**Mus musculus Heca, Hdc homolog, cell cycle regulator**

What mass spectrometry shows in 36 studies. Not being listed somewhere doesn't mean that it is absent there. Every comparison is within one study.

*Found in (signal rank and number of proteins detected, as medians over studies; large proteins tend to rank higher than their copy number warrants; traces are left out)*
- somites	no. 3700 of 7800 (1 study)
- bone marrow inflammatory monocytes	no. 3600 of 6700 (1 study)
- B cells	no. 4100 of 7500 (1 study)
- blood myeloid cells	no. 3700 of 6000 (1 study)
- lung	no. 4100 of 7100 (2 studies, 4000 to 4100)
- posterior presomitic mesoderm	no. 4400 of 7800 (1 study)
- anterior presomitic mesoderm	no. 4400 of 7800 (1 study)
- Th2 cells	no. 4400 of 7100 (1 study)
- spleen	no. 4200 of 6100 (1 study)
- CD4+ T cells	no. 4500 of 7100 (3 studies, 4300 to 4900)
- cerebral cortex	no. 4600 of 7200 (3 studies, 4600 to 6000)
- glomerulus	no. 4400 of 6300 (1 study)
- cortical neurons	no. 5200 of 8600 (1 study)
- microglia	no. 4700 of 7000 (1 study)
- brain	no. 4600 of 6600 (3 studies, 2900 to 5200)
- thoracic aorta	no. 5400 of 7900 (1 study)
- pancreas	no. 5400 of 7900 (1 study)
- glomeruli	no. 6100 of 9700 (1 study)
- primary neurons	no. 6000 of 9200 (1 study)

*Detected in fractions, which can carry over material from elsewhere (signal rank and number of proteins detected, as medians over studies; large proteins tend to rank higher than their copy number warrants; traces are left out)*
- iKras PDAC cells, RNA-bound proteins (OOPS interface)	no. 340 of 2600 (1 study)

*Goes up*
- tirapazamine-resistant subline (kept in 5 µM tirapazamine) vs parental line, in mouse MH22a hepatoma cells: 1.6-fold (n=3)

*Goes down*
- activated vs naive, in primary B cells from mouse lymph nodes: 3.1-fold (n=3)
- LPS and IL-4 (24 h) vs naive, in CD19+ B cells sorted from lymph nodes of adult C57BL/6 mice: 2.7-fold (n=3)
- anti-IgM (40 h) vs naive, in B cells purified from lymph nodes of adult C57BL/6 mice: 5.4-fold (n=3)
- anti-IgM + anti-CD40 (40 h) vs naive, in B cells purified from lymph nodes of adult C57BL/6 mice: 14-fold (n=3)
- anti-IgM + anti-CD40 + IL-4 (40 h) vs naive, in B cells purified from lymph nodes of adult C57BL/6 mice: 4.2-fold (n=3)
- CD3/CD28 activation for 24 h vs non-stimulated, empty vector, in primary CD4+ T cells from mice transduced with an empty vector: 1.8-fold (n=4)
- CD3/CD28 activation for 48 h vs non-stimulated, empty vector, in primary CD4+ T cells from mice transduced with an empty vector: 2.4-fold (n=4)
- Ant2 knockout vs wild type, in CD8 T cells from spleen of mice: 1.6-fold (n=5)
- CD3/CD28 stimulation for 48 h vs not stimulated, Foxk1 knockout, in CD8+ T cells from wild-type mice: 2.2-fold (n=4)
- LPS (24 h) vs untreated, in Kdm5b knockout cells, in immortalized adult-derived mouse microglial (IMG) cells: 1.5-fold (n=3)
- IgE and IL-33 vs untreated, in cultured primary mouse mast cells: 1.7-fold (n=4)

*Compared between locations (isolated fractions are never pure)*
- lung vs liver, ZT10, in Mus musculus nuclear extract: 2.3-fold higher (n=3)

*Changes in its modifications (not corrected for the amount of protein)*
- S245 phosphorylation (Q3V1N5): pilocarpine-induced status epilepticus vs mock treatment, both 4 h after, diazepam given to both, in hippocampus of adult male C57BL/6N mice: 1.4-fold lower (n=4)
- S265 phosphorylation (Q3V1N5): JAK2 V617F vs wild-type JAK2, both untreated, in mouse Ba/F3 pro-B cells expressing JAK2: 1.7-fold higher (n=4)
- S265 and/or S269 phosphorylation (Q3V1N5): Ybx1 shRNA knockdown vs non-targeting shRNA, in mouse Ba/F3 pro-B cells expressing JAK2 V617F: 2.6-fold higher (n=4)
- S269 phosphorylation (Q3V1N5): JAK2 V617F vs wild-type JAK2, both untreated, in mouse Ba/F3 pro-B cells expressing JAK2: 1.8-fold higher (n=4)
- S269 phosphorylation (Q3V1N5): HBSS starvation (1 h) vs fed DMEM, in ULK1-re-expressing cells, in ULK1/ULK2 double knockout mouse embryonic fibroblasts: 2-fold lower (n=5)